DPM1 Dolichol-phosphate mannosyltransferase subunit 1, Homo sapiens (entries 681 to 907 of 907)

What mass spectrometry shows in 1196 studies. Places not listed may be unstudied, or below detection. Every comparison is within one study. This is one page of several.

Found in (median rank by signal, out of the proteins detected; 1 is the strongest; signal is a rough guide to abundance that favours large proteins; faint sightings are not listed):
- entorhinal cortex  #2800 of 4800 (1 study)
- KCNR cells  #3800 of 8700 (1 study)
- HCCLM3 cells  #3100 of 5800 (1 study)
- HK-2 cells (Homo sapiens with Severe acute respiratory syndrome coronavirus 2)  #2700 of 4300 (1 study)
- choroid plexus organoids  #3200 of 6300 (1 study)
- luminal progenitor cells  #3200 of 5800 (1 study)
- MAST109 cells  #3900 of 8700 (1 study)
- cerebellum  #2600 of 3700 (1 study)
- naive pluripotent stem cells  #2800 of 4300 (1 study)
- RPTEC/TERT1 cells  #2700 of 4000 (1 study)
- TEX cells  #3500 of 6800 (1 study)
- substantia nigra  #3100 of 5000 (2 studies, 2900 to 3300)
- prefrontal cortex  #4000 of 8500 (1 study)
- white matter  #3600 of 6900 (1 study)
- left atrium  #3200 of 5300 (1 study)
- urinary bladder  #3000 of 4600 (1 study)
- LM2 cells  #3800 of 7400 (1 study)
- kidney tubules  #3100 of 5000 (1 study)
- soleus muscle  #3400 of 5800 (1 study)
- HaCaT cells (Homo sapiens with Human alphaherpesvirus 1)  #3400 of 5800 (1 study)
- urothelial cells  #3900 of 7500 (1 study)
- NCI-H1568 cells  #3900 of 7200 (1 study)
- heart left ventricle  #3500 of 5500 (1 study)
- Burkitt lymphoma tumor  #3300 of 4900 (1 study)
- renal proximal tubular epithelial cells  #4200 of 7500 (1 study)
- renal proximal tubular epithelial cells (Homo sapiens with BK polyomavirus)  #4200 of 7500 (1 study)
- hippocampus  #3500 of 5300 (1 study)
- hippocampal graft (Homo sapiens with Mus musculus)  #4300 of 7600 (1 study)
- right atrium  #3600 of 5300 (1 study)
- K029A cells  #4000 of 6600 (1 study)
- blastocyst  #3900 of 5800 (1 study)
- fibroblasts (Homo sapiens with Murine respirovirus)  #4700 of 7300 (1 study)
- MD55A3 cells  #4900 of 7700 (1 study)
- NCI-H929 cells  #5200 of 8500 (1 study)

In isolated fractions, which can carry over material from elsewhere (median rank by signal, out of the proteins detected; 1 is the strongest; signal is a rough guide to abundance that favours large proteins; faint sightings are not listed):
- HEK293T cells, REEP5-positive ER membrane vesicles  #28 of 3700 (1 study)
- HEK293T cells, SEC61b-positive ER membrane vesicles  #77 of 1700 (1 study)
- HEK293T cells, microsomes  #220 of 6400 (1 study)
- K562 cells, mitochondria soluble fraction  #170 of 2200 (1 study)
- myeloma plasma cells, cell surface  #160 of 2000 (1 study)
- NB-EBC1 cells, plasma membrane  #260 of 5000 (1 study)
- NLF cells, plasma membrane  #250 of 4300 (1 study)
- SH-SY5Y cells, extracellular neuromelanin-like granules  #170 of 1900 (1 study)
- MCF7 cells, membrane and organelle fraction  #190 of 1800 (1 study)
- SK-N-AS cells, plasma membrane  #320 of 4400 (1 study)
- NCI-H358 cells in decellularized lung scaffold, extracellular matrix extract (Homo sapiens with Rattus norvegicus)  #280 of 3000 (1 study)
- A549 cells, early endosomes (Homo sapiens with Influenza A virus)  #450 of 7400 (1 study)
- RPMI 8226 cells, cell surface  #280 of 2900 (2 studies, 230 to 340)
- HEK293 cells, polysome fractions 9-10  #300 of 2900 (1 study)
- glioblastoma cells, mitochondria-associated membranes  #480 of 7500 (1 study)
- MM.1S cells, cell surface  #320 of 2900 (1 study)
- A549 cells, late endosomes (Homo sapiens with Influenza A virus)  #540 of 7200 (1 study)
- lung adenocarcinoma cell lines, membranes  #310 of 2200 (1 study)
- SH-SY5Y cells, plasma membrane  #460 of 4600 (1 study)
- HEK293F cells, microsomes  #410 of 3500 (1 study)
- SHEP21N cells, membranes  #430 of 3200 (1 study)
- HEK293T cells, mitochondria  #410 of 2800 (2 studies, 390 to 430)
- pancreatic stellate cells, cell surface  #330 of 1800 (1 study)
- IMR-5 cells, plasma membrane  #550 of 4500 (1 study)
- iPSC-derived cardiac fibroblast matrix, decellularized extracellular matrix  #640 of 5700 (1 study)
- L363 cells, cell surface  #470 of 3000 (1 study)
- retinal pigment epithelium, mitochondria-enriched fraction  #570 of 4100 (1 study)
- umbilical vein endothelial cells, mitochondria  #480 of 2900 (1 study)
- THP-1 macrophages, lipid droplets  #350 of 1600 (1 study)
- HEK293 cells, mitochondria  #680 of 5600 (4 studies, 210 to 920)
- RT4 cells, amyloid fraction  #330 of 1300 (1 study)
- AMO-1 cells, cell surface  #510 of 3000 (2 studies, 490 to 520)
- Kelly cells, plasma membrane  #540 of 3400 (1 study)
- foreskin fibroblasts, cytoplasm  #720 of 5900 (1 study)
- U2OS cells, mitochondrial membranes  #570 of 3600 (1 study)
- metastatic melanoma tissue, extracellular vesicles  #740 of 6000 (1 study)
- neuroblastoma xenograft, plasma membrane  #620 of 4300 (1 study)
- NGP cells, plasma membrane  #720 of 5500 (1 study)
- HT-1197 cells, amyloid fraction  #380 of 1500 (1 study)
- HEK293T cells, lysosomes  #550 of 2700 (1 study)
- induced pluripotent stem cells, mitochondria-enriched membranes  #610 of 3300 (1 study)
- U2OS cells, mitochondria-enriched membranes  #660 of 3900 (1 study)
- engineered vascular tissue, ECM-enriched extract (guanidine)  #960 of 7800 (1 study)
- IMR-90 cells, insoluble fraction  #940 of 7300 (1 study)
- SK-N-BE(2)-C cells, plasma membrane  #780 of 4900 (1 study)
- NBL-S cells, plasma membrane  #810 of 4800 (1 study)
- kidney organoids, cellular fraction  #780 of 4100 (1 study)
- K562 cells, mitochondria  #680 of 3100 (1 study)
- H1299 cells, nuclear inclusions  #720 of 3300 (1 study)
- NCCIT cells, membranes  #740 of 3400 (1 study)
- K562 cells, mitochondria insoluble fraction  #660 of 2700 (1 study)
- umbilical vein endothelial cells, mitochondria (Homo sapiens with Acinetobacter baumannii)  #660 of 2600 (1 study)
- engineered vascular tissue, soluble extract  #1200 of 8100 (1 study)
- liver, microsomes  #810 of 3800 (1 study)
- fibroblasts, mitochondria-enriched membranes  #750 of 3100 (1 study)
- HCT116 cells, mitochondria  #710 of 2700 (1 study)
- KOPN-8 cells, cell surface  #640 of 2100 (1 study)
- NCI-H358 tumoroids, extracellular matrix extract  #700 of 2500 (1 study)
- KE-37 cells, centrosomes  #780 of 3000 (1 study)
- ARH-77 cells, cell surface  #720 of 2500 (1 study)
- brain white matter, myelin  #970 of 4600 (1 study)
- PNT2 cells, membranes  #840 of 3000 (1 study)
- kidney organoids, extracellular matrix  #980 of 3500 (1 study)
- HCT116 cells, membranes  #1000 of 3800 (1 study)
- PC-3 cells, membranes  #1100 of 4600 (1 study)
- virions (Zaire ebolavirus with Homo sapiens)  #980 of 3300 (1 study)
- K562 cells, NP-40-soluble fraction  #1400 of 5400 (1 study)
- HEK293 cells, soluble fraction  #1200 of 4300 (1 study)
- HEK293F cells, cytoplasm  #1500 of 5700 (1 study)
- Huh7 cells, cytoplasm  #1600 of 5700 (1 study)
- cerebral cortex, microvessels  #1600 of 6100 (1 study)
- IMR-90 cells, soluble fraction  #1800 of 7100 (1 study)

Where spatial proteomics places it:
- endoplasmic reticulum  Flp-In 293 cells, MRC-5 cells, fibroblasts, HFFF2 cells, U2OS cells, liver, HEK293 cells, SGBS adipocytes, THP-1 cells, iNeurons, CFBE41o- cells, A549 cells

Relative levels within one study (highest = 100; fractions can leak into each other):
- thyroid cancer cells 100, central nervous system cancer cell lines 77, autonomic ganglia cancer cell lines 64, kidney cancer cell lines 63, down to pleura cancer cell lines 41
- T47D cells 100, HCC1419 cells 79, MCF7 cells 75, SUM149PT cells 65, down to HCC38 cells 42
- foreskin fibroblasts 100, embryoid bodies 59, induced pluripotent stem cells 54
- Caki-2 cells 100, A-498 cells 79, ECRF24 cells 49, Caki-1 cells 42, down to ACHN cells 41
- KOPN-8 cells cell surface 100, EBV B lymphoblastoid cells cell surface 83, BEL-1 cells cell surface 79, TOM-1 cells cell surface 62, down to REH cells cell surface 36
- MM1 cells 100, HL-60 cells 92, ML-2 cells 91, MV4-11 cells 77, down to SET-2 cells 39
- RPMI-7951 cells 100, A375 cells 98, SH-4 cells 74, SK-MEL-3 cells 74, down to SK-MEL-1 cells 35
- KYSE-270 cells 100, TT cells 66, SU.86.86 cells 46, COR-L24 cells 45
- fractions of trophectoderm stem cells: nanovesicles 100, whole 66, extracellular vesicles 40
- PLC/PRF/5 cells 100, HuH-1 cells 75, SNU-387 cells 68, HuH-6 cells 60, down to SNU-182 cells 11
- SK-MEL-147 cells 100, SK-MEL-2 cells 84, MCF7 cells 68, K562 cells 49, down to LPS141 cells 30
- Panc 10.05 cells 100, HPAC cells 64, AsPC-1 cells 55, SW1990 cells 41, down to PANC-1 cells 22
- RKO cells 100, LNCaP cells 63, Jurkat cells 53, GAMG cells 50, down to HEK293 cells 16
- PLC/PRF/5 cells 100, HuH-1 cells 76, SNU-387 cells 68, Huh-6 cells 60, down to SNU-182 cells 11
- NIH:OVCAR-3 cells 100, OVSAHO cells 95, ES-2 cells 72, IGROV1 cells 71, down to JHOC-5 cells 42
- fractions of neural stem cells: nucleus 100, whole 65, cytosol 42
- fractions of HEK293T cells: REEP5-positive ER membrane vesicles 100, microsomes 12, whole 3
- fractions of HEK293T cells: SEC61b-positive ER membrane vesicles 100, microsomes 11, whole 4
- fractions of MDA-MB-231 cells: large extracellular vesicles 100, blebbisomes 79, motile vesicles 70, small extracellular vesicles 5

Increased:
- human 1BR3-hTERT immortalized fibroblasts | 6 Gy irradiation (48 h) vs untreated, in PBRM1 knockout cells | 1.4× (n=2)
- human 22Rv1 prostate cancer cells | PeS-9 (4 µM, 48 h) vs DMSO vehicle | 1.9× (n=3)
- human 22Rv1 prostate cancer cells expressing CRISPRi | PTGES3 CRISPRi knockdown vs control sgRNA | 1.6× (n=3)
- human A549 lung carcinoma cells | 4 Gy ionizing radiation vs unirradiated, both PRDX6 knockdown | 1.6× (n=3)
- human bone marrow-derived mesenchymal stromal cells expanded in culture | adipogenic differentiation (14 days) vs undifferentiated | 2.1× (n=5)
- extracellular vesicles isolated from the interstitium of human colon tissue | colon tumour vs non-tumour mucosa | 2.3× (n=10)
- cultured human cells | Toxoplasma gondii infection vs uninfected | 1.8× (n=6)
- cultured human cells | STM METTL3 inhibitor vs DMSO | 1.7× (n=4)
- human neocortex-derived neuroepithelial stem cell cultures | 120 days of differentiation vs undifferentiated stem cells | 1.6× (n=2)
- culture medium of human HaCaT keratinocytes | V8 protease (24 h) vs vehicle control | 6.5× (n=5)
- human HEK293 cells | MRPS27 knockout vs wild type | 1.6× (n=4)
- human HEK293T cells | MG132 vs DMSO in cysteine-free medium | 2.1× (n=4)
- CD34-positive hematopoietic stem cells from mobilized peripheral blood of healthy donors, expanded in vitro | 14 days on 2D polystyrene vs day 0 | 1.6× (n=4)
- human HT-1080 fibrosarcoma cells | RSL3 vs vehicle (DMSO) | 1.4× (n=3)
- day-12 induced neurons derived from human H9 embryonic stem cells | FAM134A/B/C, TEX264 and CCPG1 quintuple knockout vs wild type | 1.3× (n=3)
- human H9 embryonic stem cell-derived induced neurons at day 20 of differentiation | ATG12 knockout vs wild type | 1.4× (n=4)
- human induced pluripotent stem cells differentiated into keratinocytes in culture | day 17 of differentiation vs day 0 | 1.6× (n=5)
- human KOLF2.1J iPSCs differentiated into neurons in culture | day 3 of neuronal differentiation vs undifferentiated iPSCs | 1.6× (n=5)
- human KOLF2.1J iPSCs differentiated into neurons in culture | day 7 of neuronal differentiation vs undifferentiated iPSCs | 1.6× (n=5)
- human Ff-I01 iPSCs differentiated into hepatocyte-like cells in 2D culture | day 4 of differentiation vs day 0 iPSCs | 1.5× (n=2)
- human Ff-I01 iPSCs differentiated into hepatocyte-like cells in 2D culture | day 7 of differentiation vs day 0 iPSCs | 2.1× (n=3)
- human Ff-I01 iPSCs differentiated into hepatocyte-like cells in 2D culture | day 9 of differentiation vs day 0 iPSCs | 1.7× (n=3)
- human Ff-I01 iPSCs differentiated into hepatocyte-like cells in 2D culture | day 11 of differentiation vs day 0 iPSCs | 1.7× (n=3); this study has 3 more such comparisons
- human K029A melanoma cells | chronic BRAF-inhibitor resistant vs parental, both DMSO-treated | 1.3× (n=3)
- lysosomes isolated by Lyso-IP from human K562 CRISPRi cells (total lysosomal extract) | ATP6V1E1 knockdown vs non-targeting control | 1.3× (n=3)
- human K562 chronic myeloid leukemia cells and their imatinib-resistant derivative ImR | imatinib-resistant ImR vs parental K562, both drug-free | 2.2× (n=4)
- immune cell-depleted cell pellets (tumor, hepatocyte and stromal cells) from liver tissue of patients with hepatocellular carcinoma | hepatocellular carcinoma tumor vs adjacent non-tumorous liver | 2× (n=29)
- human LNCaP cells | compound T (48 h) vs DMSO | 1.7× (n=3)
- human MCF-7 breast cancer cells FACS-sorted from 3D spheroids | co-culture with neural progenitor cells vs spheroids alone | 1.4× (n=4)
- human MDA-MB-231 breast cancer cells | palbociclib (7 days) vs DMSO, in serum-containing medium | 1.6× (n=2)
- human MDA-MB-231 breast cancer cells | palbociclib (7 days) vs DMSO, serum-free medium for the last 24 h | 1.5× (n=3)
- WHO grade I meningioma tumour tissue from patients | formalin-fixed paraffin-embedded vs fresh frozen preservation | 1.8× (n=8)
- human OMM2.5 uveal melanoma cells expressing Cas9 with a doxycycline-inducible CDS2 sgRNA | doxycycline-induced CDS2 knockout vs DMSO vehicle | 1.5× (n=3)
- pancreatic cells differentiated in vitro from human embryonic stem cell line HUES8 | day 59 duct-like organoids vs day 13 pancreatic progenitors | 1.4× (n=3)
- human PaTu-8902 pancreatic cancer cells | 500 nM brequinar (7 days) vs DMSO | 1.4× (n=3)
- human PaTu-8988T pancreatic cancer cells | 5 uM brequinar (24 h) vs DMSO | 1.3× (n=3)
- single human PC3 prostate cancer cells | cisplatin-induced drug-resistant cells vs parental | 5.9× (n=72)
- human RPE1 cells arrested in G1 with palbociclib | palbociclib alone (enlarged) vs palbociclib plus Torin1 for 6 days | 1.4× (n=3)
- human RPE1 cells arrested in G1 with palbociclib | enlarged cells vs contact-inhibited cells, both in palbociclib for 6 days | 1.4× (n=3)
- in vitro differentiated human SGBS adipocytes | 10 µM TBBPA vs DMSO (8 days) | 2.1× (n=4)
- in vitro differentiated human SGBS adipocytes | 10 µM TCBPA vs DMSO (8 days) | 1.5× (n=4)
- human SH-SY5Y neuroblastoma cells | retinoic acid in 10% FBS for 6 days vs undifferentiated | 3.5× (n=3)
- human SH-SY5Y neuroblastoma cells | retinoic acid then retinoic acid plus TPA in 10% FBS for 6 days vs undifferentiated | 3.3× (n=3)
- human SH-SY5Y neuroblastoma cells | retinoic acid in 3% FBS for 6 days vs undifferentiated | 3.5× (n=3)
- human SH-SY5Y neuroblastoma cells | retinoic acid then retinoic acid plus TPA in 3% FBS for 6 days vs undifferentiated | 2.8× (n=3)
- human SH-SY5Y neuroblastoma cells | differentiation for 10 days vs undifferentiated, wild type | 1.6× (n=3)
- human SW620 colorectal cancer cells | oxaliplatin vs untreated, both with scramble siRNA | 4× (n=3)
- human SW620 colorectal cancer cells | oxaliplatin vs untreated, both with OGT knockdown | 3.3× (n=3)
- human THP-1 cells | Semliki Forest virus infection vs mock | 1.8× (n=4)
- PMA-differentiated human THP-1 macrophages stimulated with LPS and IFNγ for 3 h | 2-bromopalmitate vs DMSO vehicle | 1.7× (n=3)
- PMA-differentiated human THP-1 macrophages vs human THP-1 cells | PMA-differentiated M0 macrophages vs undifferentiated THP-1 monocytes | 3.2× (n=3)
- human U937 promonocytic cells | DON vs untreated | 1.4× (n=3)
- human U937 promonocytic cells | DON plus prostratin vs untreated | 1.5× (n=3)

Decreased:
- extracellular vesicles isolated from human amniotic fluid | term vs second trimester gestation | 2.1× (n=6)
- human neural stem cells differentiated in culture for 14 days vs human neural stem cells in culture | 14 days of differentiation (PBS) vs undifferentiated | 1.5× (n=3)
- microdissected parenchymal regions of pancreas from pancreatic ductal adenocarcinoma patients | neoplastic parenchyma vs histologically healthy acinar parenchyma | 2.3× (n=9)
- human FreeStyle 293-F (HEK293) suspension cells | AAV5 triple transfection (72 h) vs mock transfection | 1.5× (n=3)
- lysosomes purified from human HEK293T cells | LYSET knockout vs wild type | 1.5× (n=3)
- human HT-29 colorectal adenocarcinoma cells | 25 µM mitragynine (24 h) vs DMSO vehicle | 2.7× (n=5)
- human HT-29 colorectal adenocarcinoma cells | 50 µM mitragynine (24 h) vs DMSO vehicle | 2.4× (n=5)
- human JeKo-1 mantle cell lymphoma cells with CRISPR activation | RNF19B activation vs non-targeting control, both after CTL019 CAR-T cells | 1.7× (n=3)
- human LNCaP prostate cancer cells grown as 3D organoids in matrix | apalutamide-resistant vs parental | 1.8× (n=4)
- human MRC-5 lung fibroblast cells | baicalein vs control, both stimulated with TGF-β1 | 1.8× (n=3)
- formalin-fixed paraffin-embedded pancreas tissue from people | acinar cell carcinoma vs normal | 2.4× (n=9)
- formalin-fixed paraffin-embedded pancreas tissue from people | pancreatoblastoma vs normal | 2.2× (n=9)
- formalin-fixed paraffin-embedded pancreas tissue from people | pancreatic ductal adenocarcinoma vs normal | 3.2× (n=9)
- human SKOV3-IP1 ovarian cancer cells | 500 nM decitabine vs untreated | 2.5× (n=3)
- formalin-fixed paraffin-embedded testis biopsies from men with azoospermia | hypospermatogenesis vs obstructive azoospermia with normal spermatogenesis | 2× (n=9)
- formalin-fixed paraffin-embedded testis biopsies from men with azoospermia | Sertoli cell only syndrome vs obstructive azoospermia with normal spermatogenesis | 1.6× (n=9)
- human U-2 OS osteosarcoma cells | CPSF6 knockdown vs non-silencing control, both at 39 °C | 1.6× (n=4)

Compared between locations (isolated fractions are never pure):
- extracellular vesicles isolated by density gradient from postmortem brain tissue of individuals with Alzheimer's disease | density fraction 4 (endo-lysosomal-enriched EVs) vs fraction 1 (plasma membrane-enriched EVs) | 1.9× higher (n=8)
- extracellular vesicles isolated by density gradient from postmortem brain tissue of individuals with Alzheimer's disease | density fraction 7 (mitochondria-enriched EVs) vs fraction 4 (endo-lysosomal-enriched EVs) | 1.9× higher (n=8)
- extracellular vesicles isolated by density gradient from postmortem brain tissue of individuals with Alzheimer's disease | density fraction 8 vs fraction 1 | 2.3× higher (n=5)
- Homo sapiens CD4+ T cells | membrane/organelle fraction vs cytosol, resting cells | 5.1× higher (n=3)
- cortical brain tissue of healthy adult humans | isolated cerebral vessels vs bulk cortical tissue | 6× higher (n=4)
- Homo sapiens cultured cells | nucleus vs cytoplasm in mock-infected cells | 4.6× lower (n=4)
- Homo sapiens | fibroblasts vs iPSCs | 1.9× higher (n=3)
- Homo sapiens | foreskin fibroblasts vs HS980 embryonic stem cells | 1.3× higher (n=3)
- Homo sapiens foreskin fibroblasts | nuclear vs cytoplasmic fraction, mock-infected | 3.4× lower (n=3)
- Homo sapiens HEK293F cells | nuclear fraction vs cytoplasmic fraction | 5.2× lower (n=4)
- human HEK293T cells expressing cleavable epitope-tagged REEP5 | microsomes vs cell lysate | 3.1× higher (n=3)
- human HEK293T cells expressing cleavable epitope-tagged SEC61b | microsomes vs cell lysate | 2.3× higher (n=3)
- Homo sapiens | HepG2 cells vs PH5CH hepatocytes | 1.8× higher (n=3)
- Homo sapiens | KURAMOCHI vs CAOV3 cells | 1.6× higher (n=6)
- Homo sapiens | liver sinusoidal endothelial cells vs hepatocytes | 2.4× lower (n=3)
- Homo sapiens | MCF-7 vs HEK293 cells | 2.2× higher (n=3)
- extracellular vesicles from human MDA-MB-231 breast cancer cells | MoVes vs small EVs | 13× higher (n=3)
- human neural stem cells | nucleus vs cytosol | 2.3× higher (n=4)
- Homo sapiens | hSYN1::dTomato+ neurons vs SOX2::EGFP+ progenitors at day 40 | 1.8× lower (n=3)
- Homo sapiens | islets vs exocrine tissue, non-pregnant | 2.4× lower (n=6)
- Homo sapiens | stroma vs tumor epithelium | 1.7× lower (n=15)
- Homo sapiens | RKO cells vs iPSCs | 1.6× higher (n=3)

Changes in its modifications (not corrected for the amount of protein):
- S21 phosphorylation (O60762): human MIA PaCa-2 pancreatic cancer cells | MRTX1257 (24 h) vs DMSO | 1.4× lower (n=4)
- S21 phosphorylation (O60762): human pluripotent stem cells differentiating into cerebral organoids | 8 days vs 0 min of differentiation | 1.6× lower (n=4)
- S9 phosphorylation (O60762): human 5637 bladder cancer cells | hypoxia and glucose deprivation vs normoxia and glucose-replete | 1.9× lower (n=3)
- S9 phosphorylation (O60762): human iPSC-derived alveolar epithelial type 2 cells carrying doxycycline-inducible KRAS G12D | doxycycline-induced KRAS G12D vs vehicle | 1.5× lower (n=4)
- S9 phosphorylation (O60762): human OVCAR-8 ovarian cancer cells | brigatinib (2.5 µM, 24 h) vs untreated | 1.4× lower (n=3)
- S9 phosphorylation (O60762): human pancreatic islets from an organ donor | GLP-1 (100 nM) vs buffer with 10 mM glucose | 1.8× higher (n=4)
- S9 phosphorylation (O60762): human skin-derived mast cells cultured from skin | SCF (8 min) vs untreated | 4.5× lower (n=3)
- S9 phosphorylation (O60762): human skin-derived mast cells cultured from foreskin tissue | SCF (8 min) vs untreated | 4.5× lower (n=3)
- S9 phosphorylation (O60762): human T24 bladder cancer cells | hypoxia and glucose deprivation vs normoxia and glucose-replete | 1.9× lower (n=3)